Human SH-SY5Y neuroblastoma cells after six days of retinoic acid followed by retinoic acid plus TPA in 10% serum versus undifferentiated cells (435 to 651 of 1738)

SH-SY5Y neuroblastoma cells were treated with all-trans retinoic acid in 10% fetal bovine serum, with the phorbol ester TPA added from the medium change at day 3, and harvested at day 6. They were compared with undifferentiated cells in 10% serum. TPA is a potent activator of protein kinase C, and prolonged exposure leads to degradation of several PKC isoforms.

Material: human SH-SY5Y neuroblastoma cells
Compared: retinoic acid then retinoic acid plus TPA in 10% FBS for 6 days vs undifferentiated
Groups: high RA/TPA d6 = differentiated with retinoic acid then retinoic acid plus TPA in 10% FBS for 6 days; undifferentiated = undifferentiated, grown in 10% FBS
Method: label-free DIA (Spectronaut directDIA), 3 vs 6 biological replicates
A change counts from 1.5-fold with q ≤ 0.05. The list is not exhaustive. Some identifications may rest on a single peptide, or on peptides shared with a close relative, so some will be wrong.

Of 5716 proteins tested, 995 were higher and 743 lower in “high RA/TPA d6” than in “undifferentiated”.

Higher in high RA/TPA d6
gene	description	fold	same direction in	q
CNNM2	Metal transporter CNNM2	3.2x	3/3	0.05
OSBPL8	Oxysterol-binding protein-related protein 8	3.2x	3/3	0.006
NID1	Nidogen-1	3.2x	3/3	0.002
GRN	Progranulin	3.2x	3/3	0.0003
RMDN3	Regulator of microtubule dynamics protein 3	3.2x	3/3	0.01
SDK1	Protein sidekick-1	3.2x	3/3	0.01
IDUA	Alpha-L-iduronidase	3.2x	3/3	0.002
SLC25A10	Mitochondrial dicarboxylate carrier	3.2x	3/3	9e-05
MAOB	Amine oxidase [flavin-containing] B	3.2x	3/3	0.002
WFS1	Wolframin	3.2x	3/3	0.02
TBL2	Transducin beta-like protein 2	3.2x	3/3	0.0003
RAB4B	Ras-related protein Rab-4B	3.2x	3/3	0.0001
TRABD	TraB domain-containing protein	3.2x	3/3	0.02
CISD1	CDGSH iron-sulfur domain-containing protein 1	3.1x	3/3	0.01
CPXM1	Probable carboxypeptidase X1	3.1x	3/3	0.0002
DMAC2L	ATP synthase subunit s, mitochondrial	3.1x	3/3	0.02
LGALS3BP	Galectin-3-binding protein	3.1x	3/3	0.0004
CCNL1	Cyclin-L1	3.1x	3/3	0.006
FAM210A	Protein FAM210A	3.1x	3/3	0.002
RRBP1	Ribosome-binding protein 1	3.1x	3/3	0.0003
BCAP31	B-cell receptor-associated protein 31	3.1x	3/3	0.01
NAT14	Probable N-acetyltransferase 14	3.1x	3/3	0.01
UBE2J1	Ubiquitin-conjugating enzyme E2 J1	3.1x	3/3	0.003
PIGBOS1	Protein PIGBOS1	3.1x	3/3	0.007
OS9	Protein OS-9	3x	3/3	0.004
NUDT8	Mitochondrial coenzyme A diphosphatase NUDT8	3x	3/3	0.008
SLC25A11	Mitochondrial 2-oxoglutarate/malate carrier protein	3x	3/3	0.0001
DPM3	Dolichol-phosphate mannosyltransferase subunit 3	3x	3/3	0.0002
RHOT1	Mitochondrial Rho GTPase 1	3x	3/3	0.0002
TAPBP	Tapasin	3x	3/3	0.0003
ACAD11	Acyl-CoA dehydrogenase family member 11	3x	3/3	0.003
NUCB2	Nucleobindin-2	3x	3/3	0.0001
ARHGAP11A-SCG5	Neuroendocrine protein 7B2	3x	3/3	0.02
PSD3	PH and SEC7 domain-containing protein 3	3x	3/3	0.001
ITGB5	Integrin beta-5	3x	3/3	0.03
PNPLA6	Patatin-like phospholipase domain-containing protein 6	3x	3/3	0.02
LRPAP1	Alpha-2-macroglobulin receptor-associated protein	3x	3/3	0.0004
VKORC1	Vitamin K epoxide reductase complex subunit 1	3x	3/3	0.009
HSD17B11	Estradiol 17-beta-dehydrogenase 11	3x	3/3	0.0006
ARPC1B	Actin-related protein 2/3 complex subunit 1B	3x	3/3	0.0001
YOD1	Ubiquitin thioesterase OTU1	3x	2/2	0.02
QSOX1	Sulfhydryl oxidase 1	2.9x	3/3	0.02
TMUB1	Transmembrane and ubiquitin-like domain-containing protein 1	2.9x	3/3	0.04
PACS1	Phosphofurin acidic cluster sorting protein 1	2.9x	3/3	0.0001
RUNDC3B	RUN domain-containing protein 3B	2.9x	3/3	0.02
RNASET2	Ribonuclease T2	2.9x	3/3	0.005
PAXX	Protein PAXX	2.9x	3/3	0.04
TECR	Very-long-chain enoyl-CoA reductase	2.9x	3/3	0.02
KDSR	3-ketodihydrosphingosine reductase	2.9x	3/3	0.02
ARSK	Arylsulfatase K	2.9x	3/3	0.003
ARMCX2	Armadillo repeat-containing X-linked protein 2	2.9x	3/3	0.02
EMILIN1	EMILIN-1	2.9x	3/3	0.0001
AGPAT5	1-acyl-sn-glycerol-3-phosphate acyltransferase epsilon	2.9x	3/3	0.002
GMIP	GEM-interacting protein	2.9x	3/3	0.04
EMC3	ER membrane protein complex subunit 3	2.9x	3/3	0.005
PRXL2A	Peroxiredoxin-like 2A	2.9x	3/3	0.0004
STX6	Syntaxin-6	2.9x	3/3	0.0002
GNAS	Guanine nucleotide-binding protein G(s) subunit alpha isoforms XLas	2.9x	3/3	0.0001
SEC61A1	Protein transport protein Sec61 subunit alpha isoform 1	2.9x	3/3	0.02
SLC25A4	ADP/ATP translocase 1	2.9x	3/3	3e-05
NME6	Nucleoside diphosphate kinase 6	2.9x	3/3	0.005
ZFPL1	Zinc finger protein-like 1	2.9x	3/3	0.009
SEC61A2	Protein transport protein Sec61 subunit alpha isoform 2	2.9x	3/3	0.04
SDF2L1	Stromal cell-derived factor 2-like protein 1	2.8x	3/3	0.0003
CD63	CD63 antigen	2.8x	3/3	0.003
LMAN1	Protein ERGIC-53	2.8x	3/3	0.007
RABAC1	Prenylated Rab acceptor protein 1	2.8x	3/3	0.006
NAGLU	Alpha-N-acetylglucosaminidase	2.8x	3/3	0.006
COX17	Cytochrome c oxidase copper chaperone	2.8x	3/3	0.003
RCN3	Reticulocalbin-3	2.8x	3/3	0.0001
RAB3C	Ras-related protein Rab-3C	2.8x	3/3	1e-05
MAN2B1	Lysosomal alpha-mannosidase	2.8x	3/3	0.0003
ADD3	Gamma-adducin	2.8x	3/3	0.0002
CMAS	N-acylneuraminate cytidylyltransferase	2.8x	3/3	0.0006
STT3B	Dolichyl-diphosphooligosaccharide--protein glycosyltransferase subunit STT3B	2.8x	3/3	0.03
SMARCD3	SWI/SNF-related matrix-associated actin-dependent regulator of chromatin subfamily D member 3	2.8x	3/3	0.03
PGK2	Phosphoglycerate kinase 2	2.8x	3/3	0.01
MELTF	Melanotransferrin	2.8x	3/3	0.005
FUCA1	Tissue alpha-L-fucosidase	2.8x	3/3	0.002
CISD2	CDGSH iron-sulfur domain-containing protein 2	2.8x	3/3	0.006
SYP	Synaptophysin	2.8x	3/3	1e-05
RDH14	Retinol dehydrogenase 14	2.8x	3/3	0.002
TSPO	Translocator protein	2.8x	3/3	0.003
SLC25A22	Mitochondrial glutamate carrier 1	2.8x	3/3	3e-05
PREB	Guanine nucleotide-exchange factor SEC12	2.7x	3/3	0.005
CERT1	Ceramide transfer protein	2.7x	3/3	0.01
HEXA	Beta-hexosaminidase subunit alpha	2.7x	3/3	0.001
MFGE8	Lactadherin	2.7x	3/3	0.0001
RDH11	Retinol dehydrogenase 11	2.7x	3/3	0.01
ABCB1	ATP-dependent translocase ABCB1	2.7x	3/3	3e-05
ITGB1	Integrin beta-1	2.7x	3/3	0.0001
XPNPEP3	Xaa-Pro aminopeptidase 3	2.7x	3/3	0.01
ERLEC1	Endoplasmic reticulum lectin 1	2.7x	3/3	0.0002
NDUFB6	NADH dehydrogenase [ubiquinone] 1 beta subcomplex subunit 6	2.7x	3/3	0.03
CACNA2D1	Voltage-dependent calcium channel subunit alpha-2/delta-1	2.7x	3/3	0.0003
REEP5	Receptor expression-enhancing protein 5	2.7x	3/3	0.003
FBLN1	Fibulin-1	2.7x	3/3	0.0003
SLC25A1	Tricarboxylate transport protein, mitochondrial	2.7x	3/3	0.0003
AMT	Aminomethyltransferase, mitochondrial	2.7x	3/3	0.0005
PTGR1	Prostaglandin reductase 1	2.7x	3/3	0.006
HMGA1	High mobility group protein HMG-I/HMG-Y	2.7x	3/3	0.01
ING1	Inhibitor of growth protein 1	2.7x	3/3	0.005
RTN1	Reticulon-1	2.7x	3/3	0.0001
ALDH3A2	Aldehyde dehydrogenase family 3 member A2	2.7x	3/3	0.001
OSTM1	Osteopetrosis-associated transmembrane protein 1	2.7x	3/3	0.02
OSTC	Oligosaccharyltransferase complex subunit OSTC	2.7x	3/3	0.02
RMDN2	Regulator of microtubule dynamics protein 2	2.7x	3/3	0.02
SSR3	Translocon-associated protein subunit gamma	2.7x	3/3	0.02
CMC1	COX assembly mitochondrial protein homolog	2.6x	3/3	0.009

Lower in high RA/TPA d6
gene	protein	fold	same direction in	q
KPNA2	Importin subunit alpha-1	2.2x	3/3	0.0003
DNAJC7	DnaJ homolog subfamily C member 7	2.2x	3/3	0.0002
ADSS2	Adenylosuccinate synthetase isozyme 2	2.2x	3/3	2e-05
PSMC3IP	Homologous-pairing protein 2 homolog	2.2x	3/3	0.005
ZNF732/ZNF595	Zinc finger protein 732	2.2x	3/3	0.0009
POLA1	DNA polymerase alpha catalytic subunit	2.2x	3/3	0.01
NOL7	U3 small nucleolar RNA-associated protein NOL7	2.2x	3/3	0.008
NCAPD2	Condensin complex subunit 1	2.2x	3/3	0.0003
IPO4	Importin-4	2.2x	3/3	0.0002
GFRA3	GDNF family receptor alpha-3	2.2x	3/3	0.05
RPL8	Large ribosomal subunit protein uL2	2.2x	3/3	0.0005
AASDHPPT	L-aminoadipate-semialdehyde dehydrogenase-phosphopantetheinyl transferase	2.2x	3/3	0.0002
PSME3	Proteasome activator complex subunit 3	2.2x	3/3	5e-05
MAX	Protein max	2.2x	3/3	2e-05
ASF1B	Histone chaperone ASF1B	2.2x	3/3	5e-05
PDCD4	Programmed cell death protein 4	2.2x	3/3	6e-05
RPS16	Small ribosomal subunit protein uS9	2.2x	3/3	0.0002
DDX31	ATP-dependent DNA helicase DDX31	2.2x	3/3	0.001
DUT	Deoxyuridine 5'-triphosphate nucleotidohydrolase, mitochondrial	2.2x	3/3	0.0001
FLVCR1	Choline/ethanolamine transporter FLVCR1	2.2x	3/3	0.0009
C9orf78	Splicing factor C9orf78	2.2x	3/3	0.001
TACC3	Transforming acidic coiled-coil-containing protein 3	2.2x	3/3	0.0003
ATP11C	Phospholipid-transporting ATPase IG	2.2x	3/3	0.003
MAD2L1BP	MAD2L1-binding protein	2.2x	3/3	0.009
RANBP1	Ran-specific GTPase-activating protein	2.2x	3/3	2e-05
MAK16	Protein MAK16 homolog	2.2x	3/3	3e-05
SYNPO	Synaptopodin	2.2x	3/3	3e-05
TRIP13	Pachytene checkpoint protein 2 homolog	2.2x	3/3	6e-05
MTR	Methionine synthase	2.2x	3/3	0.002
JMJD6	Bifunctional arginine demethylase and lysyl-hydroxylase JMJD6	2.2x	3/3	0.0001
GSKIP	GSK3B-interacting protein	2.2x	3/3	0.002
GINS4	DNA replication complex GINS protein SLD5	2.2x	3/3	0.001
BUB1B	Mitotic checkpoint serine/threonine-protein kinase BUB1 beta	2.2x	3/3	0.004
TADA1	Transcriptional adapter 1	2.2x	2/2	0.02
TSEN15	tRNA-splicing endonuclease subunit Sen15	2.1x	3/3	0.0002
TPM1	Tropomyosin 1 (Alpha), isoform CRA_m	2.1x	3/3	0.002
ZWILCH	Protein zwilch homolog	2.1x	3/3	0.003
EIF4B	Eukaryotic translation initiation factor 4B	2.1x	3/3	0.0004
CLUH	Clustered mitochondria protein homolog	2.1x	3/3	0.0003
CALD1	Caldesmon	2.1x	3/3	0.0005
RPL27	Large ribosomal subunit protein eL27	2.1x	3/3	0.0002
IPO8	Importin-8	2.1x	3/3	0.002
PNMA2	Paraneoplastic antigen Ma2	2.1x	3/3	0.0002
GINS3	DNA replication complex GINS protein PSF3	2.1x	3/3	0.0003
SMAP	Small acidic protein	2.1x	3/3	0.002
NCAPH2	Condensin-2 complex subunit H2	2.1x	3/3	0.002
ZRANB2	Zinc finger Ran-binding domain-containing protein 2	2.1x	3/3	0.0005
KCTD1	BTB/POZ domain-containing protein KCTD1	2.1x	3/3	0.001
RPL7A	Large ribosomal subunit protein eL8	2.1x	3/3	0.0007
RPS8	Small ribosomal subunit protein eS8	2.1x	3/3	0.0008
TRMT112	Multifunctional methyltransferase subunit TRM112-like protein	2.1x	3/3	7e-05
RPL36A	Large ribosomal subunit protein eL42	2.1x	3/3	0.001
MRTO4	mRNA turnover protein 4 homolog	2.1x	3/3	0.0001
SIRT1	NAD-dependent protein deacetylase sirtuin-1	2.1x	3/3	0.0009
POLR1H	DNA-directed RNA polymerase I subunit RPA12	2.1x	3/3	0.004
GART	Trifunctional purine biosynthetic protein adenosine-3	2.1x	3/3	2e-05
EIF4A1	Eukaryotic initiation factor 4A-I	2.1x	3/3	3e-05
TIMM8B	Mitochondrial import inner membrane translocase subunit Tim8 B	2.1x	3/3	0.003
DPH2	2-(3-amino-3-carboxypropyl)histidine synthase subunit 2	2.1x	3/3	0.0004
RPS28	Small ribosomal subunit protein eS28	2.1x	3/3	9e-05
MTHFD1	C-1-tetrahydrofolate synthase, cytoplasmic	2.1x	3/3	0.0002
KNOP1	Lysine-rich nucleolar protein 1	2.1x	3/3	8e-05
FTH1	Ferritin heavy chain	2.1x	3/3	0.0003
NCAPG	Condensin complex subunit 3	2.1x	3/3	0.0007
NSD2	Histone-lysine N-methyltransferase NSD2	2.1x	3/3	0.002
CDCA7L	Cell division cycle-associated 7-like protein	2.1x	2/2	0.02
PHOX2B	Paired mesoderm homeobox protein 2B	2.1x	3/3	0.0004
AURKB	Aurora kinase B	2.1x	3/3	0.002
BTF3	Transcription factor BTF3	2.1x	3/3	0.0003
UBE2R2	Ubiquitin-conjugating enzyme E2 R2	2.1x	3/3	0.0003
MT-ATP8	ATP synthase F(0) complex subunit 8	2.1x	3/3	0.02
UBL5	Ubiquitin-like protein 5	2.1x	3/3	2e-05
ESS2	Splicing factor ESS-2 homolog	2.1x	3/3	0.003
BTBD2	BTB/POZ domain-containing protein 2	2.1x	3/3	0.02
RPS4X	Small ribosomal subunit protein eS4, X isoform	2.1x	3/3	0.0002
GTF2F1	General transcription factor IIF subunit 1	2.1x	3/3	0.0002
SLC1A4	Neutral amino acid transporter A	2.1x	3/3	0.03
MCM3	DNA replication licensing factor MCM3	2.1x	3/3	0.0006
RPL28	Large ribosomal subunit protein eL28	2.1x	3/3	0.0006
GPT2	Alanine aminotransferase 2	2x	3/3	0.03
NUDT10	Diphosphoinositol polyphosphate phosphohydrolase 3-alpha	2x	3/3	0.0002
CC2D2B	Protein CC2D2B	2x	3/3	0.001
TTC27	Tetratricopeptide repeat protein 27	2x	3/3	0.0009
MAN1A1	Mannosyl-oligosaccharide 1,2-alpha-mannosidase IA	2x	3/3	0.0002
CHML	Rab proteins geranylgeranyltransferase component A 2	2x	3/3	0.0003
RPL19	Large ribosomal subunit protein eL19	2x	3/3	0.003
WDR4	tRNA (guanine-N(7)-)-methyltransferase non-catalytic subunit WDR4	2x	3/3	0.002
CHAF1A	Chromatin assembly factor 1 subunit A	2x	3/3	0.005
RPS11	Small ribosomal subunit protein uS17	2x	3/3	0.0005
NRDC	Nardilysin	2x	3/3	9e-05
SERPINE1	Plasminogen activator inhibitor 1	2x	3/3	0.02
RPL36	Large ribosomal subunit protein eL36	2x	3/3	0.0001
G3BP1	Ras GTPase-activating protein-binding protein 1	2x	3/3	0.0003
SUMO2	Small ubiquitin-related modifier 2	2x	3/3	0.0001
TSEN34	tRNA-splicing endonuclease subunit Sen34	2x	3/3	0.008
RNGTT	mRNA-capping enzyme	2x	3/3	0.02
PITHD1	PITH domain-containing protein 1	2x	3/3	0.003
RPS3A	Small ribosomal subunit protein eS1	2x	3/3	0.0006
RPL26	Large ribosomal subunit protein uL24	2x	3/3	0.0004
METTL2B	tRNA N(3)-cytidine methyltransferase METTL2B	2x	3/3	0.002
POLR1F	DNA-directed RNA polymerase I subunit RPA43	2x	3/3	0.001
PPAT	Amidophosphoribosyltransferase	2x	3/3	0.0002
HMGB3	High mobility group protein B3	2x	3/3	0.003
ADI1	Acireductone dioxygenase	2x	3/3	0.0004
HGH1	Protein HGH1 homolog	2x	3/3	0.0002
STK38L	Serine/threonine-protein kinase 38-like	2x	3/3	0.04
EPB41	Protein 4.1	2x	3/3	9e-05
MCMBP	Mini-chromosome maintenance complex-binding protein	2x	3/3	0.0004